# Plod3 Multifunctional procollagen lysine hydroxylase and glycosyltransferase LH3 in Rattus norvegicus [Q5U367]

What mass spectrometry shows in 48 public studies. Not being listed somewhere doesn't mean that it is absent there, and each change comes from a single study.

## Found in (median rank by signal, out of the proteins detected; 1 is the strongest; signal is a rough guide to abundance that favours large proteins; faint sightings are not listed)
RCS cells [rank 220 of 3400 (1 study)]
R28 cells [rank 360 of 4200 (1 study)]
cardiac fibroblasts [rank 350 of 2800 (1 study)]
bone marrow mesenchymal stromal cells [rank 600 of 7300 (1 study)]
INS-1E cells [rank 940 of 10000 (1 study)]
cardiomyocyte-neuron co-culture [rank 470 of 2500 (1 study)]
INS-1 cells [rank 720 of 5000 (1 study)]
astrocytes [rank 760 of 3700 (1 study)]
C6 cells [rank 470 of 1300 (1 study)]
cardiomyocytes [rank 780 of 3500 (4 studies, 600 to 2100)]
urine [rank 640 of 1900 (1 study)]
NR8383 cells [rank 910 of 3700 (2 studies, 820 to 1000)]
biotube graft [rank 740 of 1600 (1 study)]
ovary [rank 910 of 2400 (1 study)]
primitive heart tube [rank 1700 of 7100 (1 study)]
bronchoalveolar lavage fluid [rank 700 of 1100 (1 study)]
INS-1 832/13 cells [rank 1200 of 3200 (1 study)]
lung [rank 1900 of 7600 (2 studies, 1600 to 2200)]
atrial cardiomyocytes [rank 1500 of 4400 (1 study)]
brain [rank 1700 of 5500 (2 studies, 1700 to 1800)]
neurointermediate lobe of pituitary [rank 2100 of 7400 (2 studies, 1600 to 2600)]
Sertoli cells [rank 1700 of 4400 (1 study)]
cultured neuronal cells [rank 2000 of 6300 (1 study)]
heart primordium [rank 2200 of 7200 (1 study)]
oligodendrocyte precursor cells [rank 1700 of 3400 (1 study)]
glomerulus [rank 2500 of 6200 (1 study)]
liver [rank 2500 of 5900 (2 studies, 2400 to 2600)]
PC12 cells [rank 2000 of 3600 (1 study)]
kidney [rank 3200 of 7300 (3 studies, 2700 to 4300)]
spinal cord [rank 3300 of 6600 (3 studies, 1900 to 4300)]
left atrium [rank 3300 of 5600 (1 study)]
right atrium [rank 3500 of 5700 (1 study)]
left ventricle [rank 3400 of 5400 (1 study)]
heart [rank 3800 of 6500 (2 studies, 3700 to 3900)]
kidney tubules [rank 3600 of 5900 (1 study)]
testis [rank 3600 of 5600 (1 study)]
right ventricle [rank 3600 of 5300 (1 study)]
hippocampus [rank 4600 of 8500 (2 studies, 3900 to 5300)]

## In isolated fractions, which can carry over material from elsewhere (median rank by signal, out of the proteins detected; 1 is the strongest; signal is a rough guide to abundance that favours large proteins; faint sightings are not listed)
C6 cells, culture medium [rank 78 of 630 (1 study)]
INS-1E cells, nucleus [rank 530 of 9300 (1 study)]
cultured neuronal cells, culture medium [rank 350 of 2900 (1 study)]
INS-1E cells, membranes [rank 660 of 9300 (1 study)]
cardiomyocytes, membranes and myofilaments [rank 380 of 1500 (1 study)]
L6 myoblasts, membranes [rank 1200 of 6200 (1 study)]

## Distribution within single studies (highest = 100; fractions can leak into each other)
lung 100, kidney 54, skeletal muscle 49, testis 47
tumor cell spheroids 100, microvascular fragment spheroids 52, angiotumoroids 42
fractions of INS-1E cells: nucleus 100, membranes 46, whole 31, cytoplasm 2

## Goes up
doxorubicin vs saline, in hearts of young Sprague-Dawley rats, males and females pooled: 2.2x (n=6)
Tbx18 transduction vs GFP transduction, in neonatal rat ventricular myocytes in culture: 1.5x (n=5)

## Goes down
angiotumoroid (tumor cells plus microvascular fragments) vs tumor cell spheroid, in angiotumoroids of primary rat breast tumor cells co-cultured with adipose-derived microvascular fragments in low-attachment culture vs spheroids of primary rat breast tumor cells grown in low-attachment culture: 2.2x (n=4)
thapsigargin 200 nM (16 h) vs untreated, in rat INS-1E insulinoma cells: 1.4x (n=2)
thapsigargin 200 nM (24 h) vs untreated, in rat INS-1E insulinoma cells: 1.5x (n=2)

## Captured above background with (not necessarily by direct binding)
UV crosslinking vs no UV, after pacSph labelling, in streptavidin pull-downs of pacSph-labelled sphingolipid-protein complexes from Sgpl1-knockout rat Ins1E cells: 5.3x (n=4, technical repeats)

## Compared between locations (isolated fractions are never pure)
cardiac fibroblasts vs cardiomyocytes, in Rattus norvegicus: 1.7x higher (n=3)
defect callus with scaffold vs contralateral bone, non-diabetic rats, 21 days, in femoral bone tissue of rats: 1.8x higher (n=4)
defect callus with scaffold vs contralateral bone, diabetic rats, 21 days, in femoral bone tissue of rats: 1.4x higher (n=4)
cytoplasm vs total lysate, in Rattus norvegicus INS-1E cells: 25x lower (n=3)
nucleus vs total lysate, in Rattus norvegicus INS-1E cells: 3x higher (n=3)
tubules vs glomeruli, after ex vivo perifusion, in Rattus norvegicus: 3.8x lower (n=3)
lung vs kidney, in Rattus norvegicus: 1.7x higher (n=4)